Trypanosoma cruzi C4B63_40g127 (Uncharacterized protein)

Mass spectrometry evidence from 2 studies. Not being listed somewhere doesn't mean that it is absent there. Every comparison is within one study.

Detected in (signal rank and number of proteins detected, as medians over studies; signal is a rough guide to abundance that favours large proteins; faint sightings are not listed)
• trypomastigotes | rank 820 of 2300 (1 study)
• cultured cells | rank 1000 of 3200 (1 study)
• cultured cells (Trypanosoma cruzi with Rattus norvegicus) | rank 1200 of 3100 (1 study)

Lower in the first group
• cell-derived trypomastigotes vs epimastigotes, in Trypanosoma cruzi Sylvio X10 cell culture-derived trypomastigotes from infected H9-C2 cardiomyocyte cultures vs Trypanosoma cruzi Sylvio X10 epimastigotes from axenic culture: 1.3x (n=4)